== P0450E05.15-1, Os09g0514100 protein in Oryza sativa [A0A0P0XP85] ==

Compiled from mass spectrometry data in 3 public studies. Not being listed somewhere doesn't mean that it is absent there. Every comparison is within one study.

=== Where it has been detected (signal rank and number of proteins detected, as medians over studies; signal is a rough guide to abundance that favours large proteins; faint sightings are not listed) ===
• seed; rank 4100 of 6000 (1 study)
• leaf; rank 4800 of 7800 (3 studies, 3400 to 7100)

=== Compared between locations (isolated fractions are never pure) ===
• seed vs leaf — Oryza sativa — 1.5-fold lower (n=3)